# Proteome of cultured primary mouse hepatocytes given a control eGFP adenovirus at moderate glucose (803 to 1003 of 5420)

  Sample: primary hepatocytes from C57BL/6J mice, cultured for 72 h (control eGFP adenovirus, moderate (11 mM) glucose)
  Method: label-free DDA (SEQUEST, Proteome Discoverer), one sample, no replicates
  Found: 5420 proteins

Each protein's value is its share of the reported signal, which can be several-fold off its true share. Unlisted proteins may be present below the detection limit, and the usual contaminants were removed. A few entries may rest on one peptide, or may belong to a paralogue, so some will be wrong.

rank	gene	protein	amount (%)
803	Abce1	ATP-binding cassette sub-family E member 1	0.016
804	Atp5mj	ATP synthase F(0) complex subunit j, mitochondrial	0.016
805	Hnrnpl	Heterogeneous nuclear ribonucleoprotein L	0.016
806	Psmc1	26S proteasome regulatory subunit 4	0.016
807	Ctsz	Cathepsin Z	0.016
808	Tpp2	Tripeptidyl-peptidase 2	0.016
809	Flnc	Filamin-C	0.016
810	St13	Hsc70-interacting protein	0.015
811	Mtatp8	ATP synthase F(0) complex subunit 8	0.015
812	Ndufa6	NADH dehydrogenase [ubiquinone] 1 alpha subcomplex subunit 6	0.015
813	Dcxr	L-xylulose reductase	0.015
814	Echdc3	Enoyl-CoA hydratase domain-containing protein 3, mitochondrial	0.015
815	Letm1	Mitochondrial proton/calcium exchanger protein	0.015
816	Samm50	Sorting and assembly machinery component 50 homolog	0.015
817	Hnrnpf	Heterogeneous nuclear ribonucleoprotein F	0.015
818	Stard10	START domain-containing protein 10	0.015
819	Man2a1	Alpha-mannosidase 2	0.015
820	G3bp1	Ras GTPase-activating protein-binding protein 1	0.015
821	Itih2	Inter-alpha-trypsin inhibitor heavy chain H2	0.015
822	Lgals9	Galectin	0.015
823	S100a11	Protein S100-A11	0.015
824	Psmb3	Proteasome subunit beta type-3	0.015
825	Sorbs2	Sorbin and SH3 domain containing 2	0.015
826	Tars1	Threonine--tRNA ligase 1, cytoplasmic	0.015
827	Tecr	Very-long-chain enoyl-CoA reductase	0.015
828	Ak4	Adenylate kinase 4, mitochondrial	0.015
829	Atad3a	ATPase family AAA domain-containing protein 3A	0.015
830	Mogs	Mannosyl-oligosaccharide glucosidase	0.015
831	Rpl19	Large ribosomal subunit protein eL19	0.015
832	Eif2s3x	Eukaryotic translation initiation factor 2 subunit 3, X-linked	0.015
833	Rps25	Small ribosomal subunit protein eS25	0.015
834	Cdc42	Cell division control protein 42 homolog	0.015
835	Tnpo1	Transportin-1	0.015
836	Tmt1a	Methyltransferase like 7A1	0.015
837	Arpc3	Actin-related protein 2/3 complex subunit 3	0.014
838	Cltb	Clathrin light chain B	0.014
839	Psma5	Proteasome subunit alpha type-5	0.014
840	Bzw1	Basic leucine zipper and W2 domains 1	0.014
841	Acss2	Propionate--CoA ligase	0.014
842	Psmb2	Proteasome subunit beta type-2	0.014
843	Sacm1l	Phosphatidylinositol-3-phosphatase SAC1	0.014
844	Srp72	Signal recognition particle subunit SRP72	0.014
845	S100a10	Protein S100-A10	0.014
846	Iars2	Isoleucine--tRNA ligase, mitochondrial	0.014
847	Ssr1	Translocon-associated protein subunit alpha	0.014
848	Ndufb4	NADH dehydrogenase [ubiquinone] 1 beta subcomplex subunit 4	0.014
849	Hnrnph2	Heterogeneous nuclear ribonucleoprotein H2	0.014
850	Pitrm1	Presequence protease, mitochondrial	0.014
851	Ttr	Transthyretin	0.014
852	Cyp4v2	Cytochrome P450 4V2	0.014
853	Bcap31	B-cell receptor-associated protein 31	0.014
854	Acad9	Complex I assembly factor ACAD9, mitochondrial	0.014
855	Tpm4	Tropomyosin alpha-4 chain	0.014
856	Lta4h	Leukotriene A-4 hydrolase	0.014
857	Sdhc	Succinate dehydrogenase cytochrome b560 subunit, mitochondrial	0.014
858	Hars1	Histidine--tRNA ligase, cytoplasmic	0.014
859	Sqor	Sulfide:quinone oxidoreductase, mitochondrial	0.014
860	Apeh	Acylamino-acid-releasing enzyme	0.014
861	Ddc	Aromatic-L-amino-acid decarboxylase	0.014
862	Rab11b	Ras-related protein Rab-11B	0.014
863	Pm20d1	N-fatty-acyl-amino acid synthase/hydrolase PM20D1	0.014
864	Clic4	Chloride intracellular channel protein 4	0.014
865	Psmd7	26S proteasome non-ATPase regulatory subunit 7	0.014
866	Aacs	Acetoacetyl-CoA synthetase	0.014
867	Pmpca	Mitochondrial-processing peptidase subunit alpha	0.014
868	Kars1	Lysine--tRNA ligase	0.014
869	Mrpl53	Large ribosomal subunit protein mL53	0.014
870	Eif3d	Eukaryotic translation initiation factor 3 subunit D	0.014
871	Iqgap1	Ras GTPase-activating-like protein IQGAP1	0.014
872	Gstt3	Glutathione S-transferase theta-3	0.014
873	Cttn	Src substrate cortactin	0.014
874	Fermt2	Fermitin family homolog 2	0.014
875	Coasy	Bifunctional coenzyme A synthase	0.014
876	Atp5me	ATP synthase F(0) complex subunit e, mitochondrial	0.014
877	Lypla1	Acyl-protein thioesterase 1	0.014
878	Eif6	Eukaryotic translation initiation factor 6	0.014
879	Txndc5	Thioredoxin domain-containing protein 5	0.014
880	Gspt1	Eukaryotic peptide chain release factor GTP-binding subunit ERF3A	0.013
881	Kyat1	Kynurenine--oxoglutarate transaminase 1	0.013
882	Ndufb5	NADH dehydrogenase [ubiquinone] 1 beta subcomplex subunit 5, mitochondrial	0.013
883	H1-4	Histone H1.4	0.013
884	Xdh	Xanthine dehydrogenase/oxidase	0.013
885	Coq9	Ubiquinone biosynthesis protein COQ9, mitochondrial	0.013
886	Ube2n	Ubiquitin-conjugating enzyme E2 N	0.013
887	Srsf3	Serine/arginine-rich splicing factor 3	0.013
888	Capns1	Calpain small subunit 1	0.013
889	Mug1	Murinoglobulin-1	0.013
890	Ctnnb1	Catenin beta-1	0.013
891	Ppid	Peptidyl-prolyl cis-trans isomerase D	0.013
892	Sec61a1	Protein transport protein Sec61 subunit alpha isoform 1	0.013
893	Sec24c	SEC24 homolog C, COPII coat complex component	0.013
894	Asns	Asparagine synthetase [glutamine-hydrolyzing]	0.013
895	Galm	Galactose mutarotase	0.013
896	Capza2	F-actin-capping protein subunit alpha-2	0.013
897	Ppif	Peptidyl-prolyl cis-trans isomerase F, mitochondrial	0.013
898	Tpm1	Tropomyosin 1, alpha	0.013
899	Tpp1	Tripeptidyl-peptidase 1	0.013
900	Acad10	Acyl-CoA dehydrogenase family member 10	0.013
901	Txnl1	Thioredoxin-like protein 1	0.013
902	Gss	Glutathione synthetase	0.013
903	Pgls	6-phosphogluconolactonase	0.013
904	Psma3	Proteasome subunit alpha type-3	0.013
905	Huwe1	E3 ubiquitin-protein ligase HUWE1	0.013
906	Nedd8	Ubiquitin-like protein NEDD8	0.013
907	Psmd12	26S proteasome non-ATPase regulatory subunit 12	0.013
908	Eif3i	Eukaryotic translation initiation factor 3 subunit I	0.013
909	Ndufs8	NADH dehydrogenase [ubiquinone] iron-sulfur protein 8, mitochondrial	0.013
910	Ctnna1	Catenin alpha-1	0.013
911	Hmgcs1	Hydroxymethylglutaryl-CoA synthase, cytoplasmic	0.013
912	Ndufa5	NADH dehydrogenase [ubiquinone] 1 alpha subcomplex subunit 5	0.013
913	Rpl28	Large ribosomal subunit protein eL28	0.013
914	Ppp2cb	Serine/threonine-protein phosphatase 2A catalytic subunit beta isoform	0.013
915	Sar1b	Small COPII coat GTPase SAR1B	0.013
916	Eif2s2	Eukaryotic translation initiation factor 2 subunit 2	0.012
917	Faah	Fatty-acid amide hydrolase 1	0.012
918	Serpina3k	Serine (or cysteine) peptidase inhibitor, clade A, member 3K	0.012
919	Hsd17b8	(3R)-3-hydroxyacyl-CoA dehydrogenase	0.012
920	Aox1	aldehyde oxidase	0.012
921	Snx1	Sorting nexin-1	0.012
922	Gsta4	Glutathione S-transferase A4	0.012
923	Lrp1	Prolow-density lipoprotein receptor-related protein 1	0.012
924	Arcn1	Coatomer subunit delta	0.012
925	Myo18a	Myosin XVIIIA	0.012
926	Glyctk	Glycerate kinase	0.012
927	Usp14	Ubiquitin carboxyl-terminal hydrolase 14	0.012
928	Galk1	Galactokinase	0.012
929	Tpmt	Thiopurine S-methyltransferase	0.012
930	Acot13	Acyl-coenzyme A thioesterase 13	0.012
931	Lasp1	LIM and SH3 domain protein 1	0.012
932	Hsph1	Heat shock protein 105 kDa	0.012
933	Rtn4	Reticulon-4	0.012
934	Ndufa12	NADH dehydrogenase [ubiquinone] 1 alpha subcomplex subunit 12	0.012
935	Hsd3b3	3 beta-hydroxysteroid dehydrogenase/Delta 5-->4-isomerase type 3	0.012
936	Naprt	Nicotinate phosphoribosyltransferase	0.012
937	Akr1c19	Aldo-keto reductase family 1, member C19	0.012
938	Ndufab1	Acyl carrier protein, mitochondrial	0.012
939	Mecr	Enoyl-[acyl-carrier-protein] reductase, mitochondrial	0.012
940	Nsdhl	Sterol-4-alpha-carboxylate 3-dehydrogenase, decarboxylating	0.012
941	Lima1	LIM domain and actin-binding protein 1	0.012
942	Arpc1b	Actin-related protein 2/3 complex subunit	0.012
943	Elob	Elongin-B	0.012
944	Nop56	Nucleolar protein 56	0.012
945	Ahsa1	Activator of 90 kDa heat shock protein ATPase homolog 1	0.012
946	Eif3h	Eukaryotic translation initiation factor 3 subunit H	0.012
947	Prps1l3	Ribose-phosphate pyrophosphokinase 1	0.012
948	Lactb	Serine beta-lactamase-like protein LACTB, mitochondrial	0.012
949	Ube2d3	E2 ubiquitin-conjugating enzyme	0.012
950	Hacd3	Very-long-chain (3R)-3-hydroxyacyl-CoA dehydratase 3	0.012
951	Ywhab	14-3-3 protein beta/alpha	0.012
952	Sltm	SAFB-like transcription modulator	0.012
953	Acsm3	Acyl-coenzyme A synthetase ACSM3, mitochondrial	0.012
954	Khsrp	Far upstream element-binding protein 2	0.012
955	Nomo1	BOS complex subunit NOMO1	0.012
956	Acin1	Apoptotic chromatin condensation inducer in the nucleus	0.012
957	Srm	Spermidine synthase	0.012
958	Prodh2	Hydroxyproline dehydrogenase	0.011
959	Ywhah	14-3-3 protein eta	0.011
960	Ndufs7	NADH dehydrogenase [ubiquinone] iron-sulfur protein 7, mitochondrial	0.011
961	Ptgr2	Prostaglandin reductase 2	0.011
962	Gart	Trifunctional purine biosynthetic protein adenosine-3	0.011
963	Lgals3	Galectin-3	0.011
964	Plin3	Perilipin-3	0.011
965	Txn2	Thioredoxin, mitochondrial	0.011
966	Ndufb10	NADH dehydrogenase [ubiquinone] 1 beta subcomplex subunit 10	0.011
967	Idh3b	Isocitrate dehydrogenase	0.011
968	Ndufb11	NADH dehydrogenase [ubiquinone] 1 beta subcomplex subunit 11, mitochondrial	0.011
969	Gne	Bifunctional UDP-N-acetylglucosamine 2-epimerase/N-acetylmannosamine kinase	0.011
970	Pck1	Phosphoenolpyruvate carboxykinase, cytosolic [GTP]	0.011
971	Ehd1	EH domain-containing protein 1	0.011
972	Atp5mk	ATP synthase F(0) complex subunit k, mitochondrial	0.011
973	G6pdx	Glucose-6-phosphate 1-dehydrogenase X	0.011
974	Mpc1	Mitochondrial pyruvate carrier 1	0.011
975	Capn2	Calpain-2 catalytic subunit	0.011
976	FAM120A	Constitutive coactivator of PPAR-gamma-like protein 1	0.011
977	Rps23	Small ribosomal subunit protein uS12	0.011
978	Rpl22	Large ribosomal subunit protein eL22	0.011
979	Hsd3b7	3 beta-hydroxysteroid dehydrogenase type 7	0.011
980	Flot1	Flotillin-1	0.011
981	Tfg	TFG protein	0.011
982	Nudt12	NAD-capped RNA hydrolase NUDT12	0.011
983	Etf1	Eukaryotic peptide chain release factor subunit 1	0.011
984	Rbbp7	Histone-binding protein RBBP7	0.011
985	Cars1	Cysteine--tRNA ligase, cytoplasmic	0.011
986	Eif4e	Eukaryotic translation initiation factor 4E	0.011
987	Rpl37a	Large ribosomal subunit protein eL43	0.011
988	Vtn	Vitronectin	0.011
989	Rac1	Ras-related C3 botulinum toxin substrate 1	0.011
990	Scrn2	Secernin-2	0.011
991	Nop58	Nucleolar protein 58	0.011
992	Nsun2	RNA cytosine C(5)-methyltransferase NSUN2	0.011
993	Arf4	ADP-ribosylation factor 4	0.011
994	Rangap1	Ran GTPase-activating protein 1	0.011
995	Eif4a2	Eukaryotic initiation factor 4A-II	0.011
996	Hsd17b11	Estradiol 17-beta-dehydrogenase 11	0.011
997	H2-D1	Histocompatibility 2, D region locus 1	0.011
998	Ssr4	Translocon-associated protein subunit delta	0.011
999	Psmd5	26S proteasome non-ATPase regulatory subunit 5	0.011
1000	Ndufb7	NADH dehydrogenase [ubiquinone] 1 beta subcomplex subunit 7	0.011
1001	Dynll2	Dynein light chain 2, cytoplasmic	0.011
1002	Strap	Serine-threonine kinase receptor-associated protein	0.011
1003	Psmd14	26S proteasome non-ATPase regulatory subunit 14	0.011